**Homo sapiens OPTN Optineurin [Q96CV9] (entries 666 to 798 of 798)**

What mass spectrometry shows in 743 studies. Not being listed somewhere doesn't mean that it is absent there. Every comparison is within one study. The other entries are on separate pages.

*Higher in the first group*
- DON plus prostratin vs untreated [human U1 promonocytic cells latently infected with HIV-1]: 1.5-fold (n=3)
- Nutlin-3a (24 h) vs DMSO, in parental cells [human U2OS osteosarcoma cells]: 1.7-fold (n=10)
- Nutlin-3a (24 h) vs DMSO, in RFX7 knock-out cells [human U2OS osteosarcoma cells]: 1.6-fold (n=10)
- prostratin vs untreated [human U937 promonocytic cells]: 1.6-fold (n=3)

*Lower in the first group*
- 22Rv1 prostate cancer cells vs benign RWPE-1 cells, both in MEM [human 22Rv1 prostate cancer cells vs human RWPE-1 benign prostate epithelial cells]: quantified only in RWPE-1 MEM (n=3)
- thalidomide-degrader-resistant vs parental [human A1847 ovarian cancer cells]: 1.8-fold (n=4)
- EBV infection (2 days) vs uninfected [primary B cells isolated from human peripheral blood and cultured]: 1.5-fold (n=3)
- adipogenic differentiation (14 days) vs undifferentiated [human bone marrow-derived mesenchymal stromal cells expanded in culture]: 6.7-fold (n=5)
- c9+FTLD-TDP vs healthy control [brain tissue from human donors]: 2.3-fold (n=10)
- STBD1 siRNA knockdown vs control siRNA [human clear cell renal cell carcinoma (ccRCC) cell line cells]: 4.2-fold (n=3)
- development group (neonates and infants) vs children and adults [brain microvessels isolated from post-mortem human cortex]: 2.2-fold (n=10)
- CB039 (24 h) vs DMSO [human HCT-116 colon cancer cells]: 1.5-fold (n=4)
- hypoxia (1% O2, 1 week) vs normoxia (21% O2) [human HEK293 wild-type cells]: 1.6-fold (n=3)
- MG132 vs DMSO in complete medium [human HEK293T cells]: 1.6-fold (n=4)
- MG132 vs DMSO in cysteine-free medium [human HEK293T cells]: 1.8-fold (n=4)
- PNPLA3-I148M vs wild-type PNPLA3 [human Hep3B hepatoma cells with endogenous PNPLA3 (HiBiT-tagged)]: 1.4-fold (n=8)
- serum-free substitute vs fetal bovine serum at seeding, 3 weeks culture [3D spheroids of primary human hepatocytes]: 1.7-fold (n=4)
- MVA infection with cytosine arabinoside (18 h) vs mock-infected [human HFFF-TERT telomerase-immortalised foreskin fibroblasts]: 1.5-fold (n=2)
- ATG12 knockout vs wild type [day-12 induced neurons derived from human H9 embryonic stem cells]: 1.5-fold (n=3)
- ATG12 knockout vs wild type [human H9 embryonic stem cell-derived induced neurons at day 20 of differentiation]: 1.4-fold (n=4)
- chronic BRAF-inhibitor resistant vs parental, both DMSO-treated [human K029A melanoma cells]: 4-fold (n=3)
- stimulation (anti-CD3/CD28, IL-12, IL-18, 18 h) vs IL-2 only [IL-2 expanded human MAIT cells isolated from blood and cultured]: 1.8-fold (n=4)
- TR-57 (150 nM, 48 h) vs DMSO vehicle [human MDA-MB-231 triple-negative breast cancer cells]: 1.6-fold (n=11)
- PC3 prostate cancer cells vs benign RWPE-1 cells, both in MEM [human PC3 prostate cancer cells vs human RWPE-1 benign prostate epithelial cells]: 3.2-fold (n=3)
- diclofenac (6 h) vs untreated [primary human hepatocytes in culture]: 1.7-fold (n=3)
- interleukin-6 plus diclofenac vs interleukin-6 alone (6 h) [primary human hepatocytes in culture]: 1.7-fold (n=3)
- erythrocytes vs circulating reticulocytes [human erythrocytes isolated from peripheral blood vs human circulating reticulocytes isolated from peripheral blood]: 6.2-fold (n=4)
- KSFM vs MEM culture medium in RWPE-1 cells [human RWPE-1 benign prostate epithelial cells]: 2.2-fold (n=3)
- 2 days after wounding vs 1 day after wounding [full-thickness skin biopsies from leg wounds of healthy older adults]: 1.4-fold (n=14)
- 7 days after wounding vs 1 day after wounding [full-thickness skin biopsies from leg wounds of healthy older adults]: 1.6-fold (n=14)
- chronic vs acute stimulation at day 6 [in vitro stimulated primary human T cells]: 4.6-fold (n=3)
- chronic vs acute stimulation at day 8 [in vitro stimulated primary human T cells]: 5.4-fold (n=3)
- MVA infection (12 h) vs mock-infected (12 h) [PMA-differentiated human THP-1 macrophages]: 1.5-fold (n=2)
- MVA infection with cytosine arabinoside (12 h) vs mock-infected (12 h) [PMA-differentiated human THP-1 macrophages]: 1.4-fold (n=2)
- etoposide-resistant WERI-ETOR vs parental WERI-RB1 [human WERI-RB1 retinoblastoma cells]: 2.1-fold (n=5)

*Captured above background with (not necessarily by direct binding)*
- nanoparticle set B enrichment vs no nanoparticles [human cerebrospinal fluid peptides in the flow-through of mixed-mode anion exchange glycopeptide enrichment]: quantified only in Nanoparticle B (n=2)
- EZH1 pull-down vs IgG control, cycling cells [anti-EZH1 pull-downs from human fibroblasts vs anti-IgG pull-downs from human fibroblasts]: quantified only in Cycling EZH1 (n=3)
- wild-type ZFP36L1-APEX2 pull-down vs GFP-APEX2 control [streptavidin pull-downs of APEX2-labelled proteins from human HEK293T cells expressing APEX2 fusion constructs]: 2.1-fold (n=3)
- BirA*-OPTN pull-down vs BirA* alone [streptavidin pull-downs from human hTERT RPE-1 cells after biotin labelling]: 38000-fold (n=3)
- OPTN-BirA* pull-down vs BirA* alone [streptavidin pull-downs from human hTERT RPE-1 cells after biotin labelling]: 61000-fold (n=2)
- OPTN E50K-BirA* pull-down vs BirA* alone [streptavidin pull-downs from human hTERT RPE-1 cells after biotin labelling]: 46000-fold (n=2)
- biotinylated TNF pulldown vs unlabeled TNF control [TNF receptor complexes pulled down with TNF from human melanoma cells]: 10-fold (n=3)

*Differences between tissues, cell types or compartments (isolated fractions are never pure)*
- embryonal carcinoma cells vs foreskin fibroblasts [Homo sapiens]: quantified only in Fibroblasts (n=3)
- nucleus vs cytosol, resting cells [Homo sapiens CD4+ T cells]: 4.7-fold lower (n=3)
- membrane/organelle fraction vs cytosol, resting cells [Homo sapiens CD4+ T cells]: 3.6-fold lower (n=3)
- CD8+ T cells vs B cells [Homo sapiens]: 7.6-fold higher (n=4)
- embryonic stem cells vs foreskin fibroblasts [Homo sapiens]: 1.8-fold lower (n=3)
- fibroblasts vs iPSCs [Homo sapiens]: 9.3-fold higher (n=3)
- foreskin fibroblasts vs H9 embryonic stem cells [Homo sapiens]: 4.9-fold higher (n=3)
- foreskin fibroblasts vs HS980 embryonic stem cells [Homo sapiens]: 3.4-fold higher (n=3)
- nuclear vs cytoplasmic fraction, mock-infected [Homo sapiens foreskin fibroblasts]: 3.2-fold lower (n=3)
- hepatic stellate cells vs hepatocytes [Homo sapiens]: 9.8-fold higher (n=3)
- HepG2 cells vs PH5CH hepatocytes [Homo sapiens]: 11-fold lower (n=3)
- neurites vs somata, wild-type ZNF804A [Homo sapiens iPSC-derived cortical neurons]: 1.8-fold higher (n=5)
- liver sinusoidal endothelial cells vs hepatocytes [Homo sapiens]: 5.1-fold higher (n=3)
- monocytes vs CD8+ T cells [Homo sapiens]: quantified only in CD8 T cells (n=4)
- hSYN1::dTomato+ neurons vs SOX2::EGFP+ progenitors at day 40 [Homo sapiens]: 2.1-fold higher (n=3)
- hSYN1::dTomato+ neurons vs SOX2::EGFP+ progenitors at day 60 [Homo sapiens]: 1.7-fold higher (n=3)
- hSYN1::dTomato+ neurons vs SOX2::EGFP+ progenitors at day 90 [Homo sapiens]: 1.5-fold higher (n=3)
- hSYN1::dTomato+ neurons vs SOX2::EGFP+ progenitors at day 120 [Homo sapiens]: 1.4-fold higher (n=3)
- regulatory T cells vs conventional CD4+ T cells [Homo sapiens]: 1.5-fold higher (n=3)
- RKO cells vs iPSCs [Homo sapiens]: 1.8-fold higher (n=3)

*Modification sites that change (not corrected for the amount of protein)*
- K435 ubiquitylation (GlyGly on lysine) (Q96CV9): atrial fibrillation vs sinus rhythm [left atrial appendage tissue of patients undergoing cardiac valve surgery]: 2.5-fold higher (n=3)
- K448 ubiquitination (GlyGly-Lys) (Q96CV9): SARS-CoV-2 infection (24 h) vs mock [human A549-ACE2 cells]: 2.2-fold higher (n=4)
- K448 ubiquitylation (GlyGly on lysine) (Q96CV9): atrial fibrillation vs sinus rhythm [left atrial appendage tissue of patients undergoing cardiac valve surgery]: 2.2-fold higher (n=3)
- S173 phosphorylation (Q96CV9): 10% serum (10 min) vs untreated [human cardiac myocytes (HCM) in culture]: 1.6-fold higher (n=4)
- S173 phosphorylation (Q96CV9): DYRK1A(WT)-SFB overexpression vs parental [human RPE-1 retinal pigment epithelial cells]: 1.6-fold lower (n=4)
- S173 phosphorylation (Q96CV9): kinase-dead DYRK1A(K188R)-SFB vs wild-type DYRK1A-SFB overexpression [human RPE-1 retinal pigment epithelial cells]: 1.4-fold higher (n=4)
- S177 phosphorylation (Q96CV9): CRP-XL (10 µg/ml, 5 min) vs resting [washed blood platelets from healthy adult volunteers]: 2.2-fold lower (n=5)
- S177 phosphorylation (Q96CV9): 10% serum (10 min) vs untreated [human HaCaT cells]: 3-fold higher (n=4)
- S177 phosphorylation (Q96CV9): okadaic acid vs untreated [human retinal pigment epithelial cells]: 3.3-fold higher (n=3)
- S177 phosphorylation (Q96CV9): DYRK1B-SFB overexpression (doxycycline, 36 h) vs DYRK1B control line [human RPE1 epithelial cells]: 2.2-fold higher (n=2)
- S177 phosphorylation (Q96CV9): kinase-dead DYRK1A(K188R)-SFB vs wild-type DYRK1A-SFB overexpression [human RPE-1 retinal pigment epithelial cells]: 1.5-fold lower (n=4)
- S177 phosphorylation (Q96CV9): 2 µM rosiglitazone vs solvent control [differentiated human SGBS adipocytes at day 12]: 2.4-fold higher (n=4)
- S177 phosphorylation (Q96CV9): SCF (8 min) vs untreated [human skin-derived mast cells cultured from skin]: 1.6-fold lower (n=3)
- S177 phosphorylation (Q96CV9): SCF (30 min) vs untreated [human skin-derived mast cells cultured from skin]: 1.8-fold lower (n=3)
- S177 phosphorylation (Q96CV9): SCF (8 min) vs untreated [human skin-derived mast cells cultured from foreskin tissue]: 1.6-fold lower (n=3)
- S177 phosphorylation (Q96CV9): SCF (30 min) vs untreated [human skin-derived mast cells cultured from foreskin tissue]: 1.8-fold lower (n=3)
- S177 phosphorylation (Q96CV9): 8 days vs 0 min of differentiation [human pluripotent stem cells differentiating into cerebral organoids]: 1.7-fold lower (n=4)
- S191 phosphorylation (Q96CV9): okadaic acid vs untreated [human retinal pigment epithelial cells]: 2.7-fold higher (n=3)
- S198 phosphorylation (Q96CV9): CT45 siRNA vs control siRNA, carboplatin [human 59M ovarian cancer cells]: quantified only in siCtrl carboplatin (n=4)
- S198 phosphorylation (Q96CV9): 500 nM HSND80 (4 h) vs DMSO [human MDA-MB-231 breast cancer cells]: 2.1-fold lower (n=4)
- S198 phosphorylation (Q96CV9): 500 nM HSND80 (24 h) vs DMSO [human MDA-MB-231 breast cancer cells]: 2.4-fold lower (n=4)
- S198 phosphorylation (Q96CV9): vvDD-IL2 vaccinia virus infection vs mock [human PANC-1 pancreatic carcinoma cells]: 1.9-fold lower (n=4)
- S198 phosphorylation (Q96CV9): SCF (8 min) vs untreated [human skin-derived mast cells cultured from skin]: 2.9-fold lower (n=3)
- S198 phosphorylation (Q96CV9): 4 days vs 0 min of differentiation [human pluripotent stem cells differentiating into cerebral organoids]: 2.8-fold lower (n=4)
- S206 phosphorylation (Q96CV9): 10% serum (10 min) vs untreated [human cardiac myocytes (HCM) in culture]: 2.9-fold higher (n=4)
- S206 phosphorylation (Q96CV9): 10% serum (10 min) vs untreated [human DLD-1 cells]: 19-fold higher (n=4)
- S206 phosphorylation (Q96CV9): 10% serum (10 min) vs untreated [human HaCaT cells]: 12-fold higher (n=4)
- S206 phosphorylation (Q96CV9): 10% serum (10 min) vs untreated [human ML-1 cells]: 7.2-fold higher (n=4)
- S206 phosphorylation (Q96CV9): okadaic acid vs untreated [human retinal pigment epithelial cells]: 1.6-fold higher (n=3)
- S206 phosphorylation (Q96CV9): SCF (30 min) vs untreated [human skin-derived mast cells cultured from skin]: 3.4-fold higher (n=3)
- S206 phosphorylation (Q96CV9): SCF (8 min) vs untreated [human skin-derived mast cells cultured from skin]: quantified only in SCF 8 min (n=3)
- S206 phosphorylation (Q96CV9): SCF (30 min) vs untreated [human skin-derived mast cells cultured from foreskin tissue]: 3.4-fold higher (n=3)
- S216 phosphorylation (Q96CV9): brigatinib (2.5 µM, 24 h) vs untreated [human OVCAR-8 ovarian cancer cells]: 1.8-fold lower (n=3)
- S218 phosphorylation (Q96CV9): brigatinib (2.5 µM, 24 h) vs untreated [human OVCAR-8 ovarian cancer cells]: 1.7-fold lower (n=3)
- S218 phosphorylation (Q96CV9): okadaic acid vs untreated [human retinal pigment epithelial cells]: 1.6-fold higher (n=3)
- S342 phosphorylation (Q96CV9): CRP-XL (10 µg/ml, 5 min) vs resting [washed blood platelets from healthy adult volunteers]: 3.2-fold higher (n=5)
- S342 phosphorylation (Q96CV9): prostaglandin E2 vs untreated [human primary CD8+ T cells]: 2.8-fold higher (n=5)
- S342 phosphorylation (Q96CV9): VEGFA (5 min) vs untreated [human coronary artery endothelial cells in culture]: 2.8-fold higher (n=4)
- S342 phosphorylation (Q96CV9): 10% serum (10 min) vs untreated [human HaCaT cells]: 3.1-fold higher (n=4)
- S342 phosphorylation (Q96CV9): advanced heart failure vs non-failing control [left ventricle myocardium of adult humans]: 4.4-fold lower (n=8)
- S342 phosphorylation (Q96CV9): glucagon vs vehicle [human hepatocellular carcinoma cells, phosphopeptide-enriched]: 15-fold higher (n=4)
- S342 phosphorylation (Q96CV9): PIM3 overexpression vs control [human liver cancer cells]: 2.5-fold higher (n=3)
- S342 phosphorylation (Q96CV9): 500 nM HSND80 (24 h) vs DMSO [human MDA-MB-231 breast cancer cells]: 4.3-fold higher (n=4)
- S342 phosphorylation (Q96CV9): 10% serum (10 min) vs untreated [human ML-1 cells]: 2-fold higher (n=4)
- S342 phosphorylation (Q96CV9): USP7 inhibitor (2 h) vs untreated [human retinal pigment epithelial cells]: 1.5-fold higher (n=3)
- S342 phosphorylation (Q96CV9): USP7 inhibitor (4 h) vs untreated [human retinal pigment epithelial cells]: 1.6-fold higher (n=2)
- S342 phosphorylation (Q96CV9): okadaic acid vs untreated [human retinal pigment epithelial cells]: 1.7-fold higher (n=3)
- S342 phosphorylation (Q96CV9): 2 µM rosiglitazone vs solvent control [differentiated human SGBS adipocytes at day 12]: 17-fold higher (n=4)
- S342 phosphorylation (Q96CV9): differentiated adipocytes (solvent) vs preadipocytes [differentiated human SGBS adipocytes at day 12 vs human SGBS preadipocytes]: 38-fold lower (n=4)
- S342 phosphorylation (Q96CV9): MRTX1257 (24 h) vs DMSO [human SW837 colorectal cancer cells]: 1.6-fold higher (n=4)
- S513 phosphorylation (Q96CV9): 10% serum (10 min) vs untreated [human HaCaT cells]: 3.2-fold higher (n=4)
- S513 phosphorylation (Q96CV9): okadaic acid vs untreated [human retinal pigment epithelial cells]: 2.5-fold higher (n=3)
- S526 phosphorylation (Q96CV9): ionizing irradiation vs not irradiated, scrambled shRNA [human ACHN kidney cancer cells with scrambled shRNA]: 110-fold lower (n=4)
- S526 phosphorylation (Q96CV9): CRP-XL (10 µg/ml, 5 min) vs resting [washed blood platelets from healthy adult volunteers]: 4.1-fold higher (n=5)
- S526 phosphorylation (Q96CV9): 10% serum (10 min) vs untreated [human cardiac myocytes (HCM) in culture]: 2.7-fold higher (n=4)
- S526 phosphorylation (Q96CV9): 10% serum (10 min) vs untreated [human DLD-1 cells]: 61-fold higher (n=4)
- S526 phosphorylation (Q96CV9): 10% serum (10 min) vs untreated [human HaCaT cells]: 4.5-fold higher (n=4)
- S526 phosphorylation (Q96CV9): 10% serum (10 min) vs untreated [human HepG2 cells]: 68-fold lower (n=4)
- S526 phosphorylation (Q96CV9): monkeypox virus infection (24 h) vs mock [human foreskin fibroblast HFF-1 cells]: quantified only in MPXV 24 h (n=5)
- S526 phosphorylation (Q96CV9): 500 nM HSND80 (4 h) vs DMSO [human MDA-MB-231 breast cancer cells]: 5.4-fold lower (n=4)
- S526 phosphorylation (Q96CV9): 500 nM HSND80 (24 h) vs DMSO [human MDA-MB-231 breast cancer cells]: 2.4-fold lower (n=4)
- S526 phosphorylation (Q96CV9): 10% serum (10 min) vs untreated [human MIA PaCa-2 cells]: 2.2-fold higher (n=4)
- S526 phosphorylation (Q96CV9): 10% serum (10 min) vs untreated [human ML-1 cells]: 490-fold higher (n=4)
- S526 phosphorylation (Q96CV9): DYRK1B-SFB overexpression (doxycycline, 36 h) vs DYRK1B control line [human RPE1 epithelial cells]: 1.6-fold higher (n=2)
- S526 phosphorylation (Q96CV9): 2 µM rosiglitazone vs solvent control [differentiated human SGBS adipocytes at day 12]: 1.7-fold lower (n=4)
- S526 phosphorylation (Q96CV9): differentiated adipocytes (solvent) vs preadipocytes [differentiated human SGBS adipocytes at day 12 vs human SGBS preadipocytes]: 2.2-fold lower (n=4)
- S7 phosphorylation (Q96CV9): 10% serum (10 min) vs untreated [human cardiac myocytes (HCM) in culture]: 88-fold lower (n=4)
- T525 phosphorylation (Q96CV9): CRP-XL (10 µg/ml, 5 min) vs resting [washed blood platelets from healthy adult volunteers]: 4.1-fold higher (n=5)
- T525 phosphorylation (Q96CV9): okadaic acid vs untreated [human retinal pigment epithelial cells]: 2-fold higher (n=3)
- Y356 phosphorylation (Q96CV9): 30 min anti-IgM stimulation vs unstimulated, both with DMSO solvent [human BL-2 Burkitt lymphoma cells]: 2.2-fold higher (n=2)
- Y356 phosphotyrosine (Q96CV9): pirtobrutinib vs DMSO in wild-type BTK cells [human TMD8 lymphoma cells expressing BTK]: 1.4-fold higher (n=2)